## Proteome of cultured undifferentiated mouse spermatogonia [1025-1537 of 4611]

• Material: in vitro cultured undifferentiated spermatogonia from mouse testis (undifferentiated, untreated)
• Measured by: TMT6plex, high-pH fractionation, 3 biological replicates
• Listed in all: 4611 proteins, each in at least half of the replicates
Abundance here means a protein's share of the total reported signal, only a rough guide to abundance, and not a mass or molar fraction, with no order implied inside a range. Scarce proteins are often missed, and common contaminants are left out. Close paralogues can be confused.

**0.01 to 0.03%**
• 1700013H16Rik
• Aatf
• Abcf3
• Abl2
• Abr
• Acaa2
• Acad9
• Acadl
• Acsf2
• Acsl1
• Acsl3
• Actr3
• Adi1
• Adprh
• Agfg1
• Agfg2
• Agps
• Aimp2
• Ak4
• Akr7a2
• Aldh16a1
• Aldh2
• Alkbh5
• Als2
• Anln
• Anxa2
• Ap1g1
• Ap1m1
• Apeh
• Aqr
• Arf5
• Arfgap1
• Arglu1
• Arpc4
• Ash2l
• Atp13a1
• Atp2b1
• Atp5f1e
• Atp5if1
• Atp6v1h
• Baz2a
• Bcas3
• Bin1
• Bms1
• Bola2
• Bpnt1
• Brd2
• Brd4
• Bud31
• Bysl
• Camsap1
• Cand2
• Capg
• Caprin2
• Cat
• Ccar1
• Cdc42
• Cdc73
• Cdk11b
• Cdk12
• Cdkn2aip
• Cdv3
• Cebpz
• Cenpe
• Cenpf
• Cfl2
• Chchd3
• Chd1l
• Cherp
• Chmp4b
• Chordc1
• Chtop
• Ciapin1
• Cip2a
• Cisd1
• Cit
• Ckap2
• Ckap4
• Clasp2
• Clic1
• Clic4
• Clint1
• Clpb
• Copb1
• Cops3
• Cops5
• Cops7a
• Cops8
• Coro1a
• Cotl1
• Cox5a
• Cox5b
• Cpsf1
• Cpsf2
• Cpsf3
• Crebbp
• Crkl
• Crlf3
• Csnk1a1
• Csnk2a1
• Csnk2a2
• Csnk2b
• Cstb
• Ctnnbl1
• Cul5
• Cwc15
• Cxxc1
• Dcps
• Dctn2
• Ddah2
• Ddhd2
• Ddt
• Ddx10
• Ddx11
• Ddx41
• Ddx47
• Ddx56
• Denr
• Dhrs1
• Dhx8
• Dido1
• Dmap1
• Dnaja4
• Dnajb1
• Dnd1
• Dnpep
• Dnph1
• Dohh
• Dpp7
• Dus3l
• Dusp9
• Eed
• Ehmt2
• Eif2a
• Eif2b1
• Eif2b5
• Eif3f
• Eif3g
• Eif3k
• Eif3m
• Eif4g2
• Elob
• Eloc
• Erh
• Ero1a
• Erp29
• Espl1
• Etfa
• Etfb
• Exosc10
• Exosc6
• Ezr
• Faf1
• Fam50a
• Fancd2
• Flii
• Fnbp1l
• Fsd1
• Fto
• Fxr2
• G6pdx
• Gak
• Gbp2
• Gfm1
• Gga3
• Git1
• Git2
• Glod4
• Glrx3
• Glud1
• Gmfb
• Gnai2
• Gnb1
• Gnl2
• Gnpnat1
• Golga2
• Golga3
• Golga5
• Gpd1l
• Gpkow
• Gpx1
• Gpx4
• Grpel1
• Gss
• Gtf2e1
• Gtf2f2
• H1-0
• Haus6
• Hccs
• Hdac1
• Hectd1
• Hexb
• Hip1
• Hip1r
• Hist1h2ap/Hist1h2ao/Hist1h2an/…
• Hmga1
• Hmgn1
• Hprt1
• Hspa2
• Hspbap1
• Htatsf1
• Idh3a
• Idi1
• Igf2bp3
• Ilkap
• Inppl1
• Ints1
• Ints6
• Ipo9
• Iqcb1
• Iqgap1
• Ist1
• Itgb1
• Ivns1abp
• Jmjd6
• Kctd18
• Kdm3a
• Kdm5b
• Kif13b
• Kif15
• Kif20b
• Kif23
• Kif2c
• Kifc1
• Kpna6
• Kti12
• Lamb1
• Las1l
• Lcmt1
• Ldhb
• Lgmn
• Lig3
• Lmnb2
• Lrpap1
• Lrrfip2
• LRWD1
• Lsg1
• Lsm2
• Lsm6
• Lsm7
• Lta4h
• Lypla2
• Mad1l1
• Mad2l1
• Magea13
• Map1s
• Map3k4
• Map7d1
• Mapre1
• Mecp2
• Mesd
• Metap2
• Mia3
• Mif
• Mlec
• Morc2a
• Mov10l1
• Mphosph10
• Mre11
• Mrpl11
• Mrpl12
• Mrpl37
• Mrpl41
• Mrps23
• Mrps34
• Msto1
• Mtarc2
• Mtco2
• Mthfd2
• Mtr
• Mvd
• Mycbp
• Myg1
• Myl12b
• Myl6
• Naa35
• Naa50
• Nadk2
• Nanp
• Ncapg
• Ndc1
• Ndufa10
• Ndufa4
• Ndufa7
• Ndufa9
• Nedd4
• Nelfb
• Nelfcd
• Nemf
• Ngdn
• Nherf1
• Nifk
• Nisch
• Noc2l
• Nol10
• Nomo1
• Nop16
• Nrde2
• Nsun5
• Nub1
• Nudt21
• Nup210
• Nup35
• Nup37
• Nup54
• Nxf1
• Orc1
• Osbp
• Ott
• Otub1
• Oxsr1
• P4ha1
• Pacs1
• Pafah1b3
• Pak1ip1
• Pbdc1
• Pbk
• Pbrm1
• Pcnp
• Pdha2
• Pdhx
• Pdia5
• Pdk3
• Pdxdc1
• Pelo
• Pelp1
• Pfdn1
• Pfdn2
• Pfdn6
• Pfkl
• Pgls
• Phax
• Phf5a
• Pik3c3
• Pik3r4
• Plrg1
• Pnpt1
• Pogz
• Poldip3
• Polr1b
• Polr1c
• Polr1d
• Ppan
• Ppig
• Ppil1
• Ppil4
• Ppm1g
• Ppme1
• Ppp1ca
• Ppp1r7
• Ppp4r3a
• Ppp5c
• Ppwd1
• Prc1
• Prdx4
• Prmt5
• Prp4k
• Prpsap2
• Psma2
• Psmb3
• Psmd4
• Psmd7
• Psme3ip1
• Ptpn11
• Ptpn23
• Pum3
• Pus7
• Pus7l
• Rab10
• Rab18
• Rab1b
• Rab5c
• Racgap1
• Rad21
• Rad23b
• Rai14
• Rap1b
• Rbbp5
• Rbbp6
• Rbm17
• Rbm22
• Rbm28
• Reep5
• Reps1
• Rexo2
• Rfc2
• Rfc5
• Rnmt
• Rnps1
• Rock2
• Rpap3
• Rpf2
• Rpl22
• Rpl37a
• Rps21
• Rps28
• Rps6ka1
• Rps6ka3
• Rtf1
• Samm50
• Sap18
• Sars2
• Sbds
• Scpep1
• Scrib
• Sec23b
• Sec24c
• Senp1
• Septin11
• Septin2
• Septin9
• Setd3
• Sfr1
• Slc4a1ap
• Slc7a5
• Slk
• Sltm
• Smarcd2
• Smarce1
• Snx12
• Snx2
• Spats2
• Spcs2
• Srcap
• Srp14
• Srp68
• Srrm1
• Srsf11
• Srsf2
• Srsf5
• Srsf6
• Stag1
• Stag3
• Stat3
• Stk31
• Stk4
• Strn4
• Sugp1
• Sumo2
• Syap1
• Sympk
• Taf7
• Tamm41
• Tars2
• Tbca
• Tcea1
• Tdrkh
• Tex10
• Tex30
• Tfam
• Thumpd1
• Thumpd3
• Tial1
• Timm50
• Tle3
• Tm9sf2
• Tm9sf4
• Tmed10
• Tmed9
• Tmx2
• Tomm40
• Tpd52l2
• Tpt1
• Trim71
• Trmt1
• Trmt2a
• Trmt5
• Trrap
• Tsr1
• Ttk
• Ttll12
• Tuba1a
• Tuba4a
• Txndc5
• Uap1l1
• Ubap2l
• Ube2n
• Uchl5
• Unc119b
• Urod
• Usp19
• Usp28
• Usp47
• Usp48
• Utp11
• Utp15
• Utp18
• Utp25
• Vasp
• Vcpip1
• Vrk3
• Vti1b
• Wdr18
• Wdr33
• Wdr5
• Wdr77
• Xab2
• Xlr3c
• Xpo7
• Xrcc1
• Ybx1
• Ykt6
• Yme1l1
• Ythdf1
• Ywhag
• Zcchc8
• Zmym3
• Znf318
• Znf622
• Znf638
• Zpr1
• Zwint
• Zyx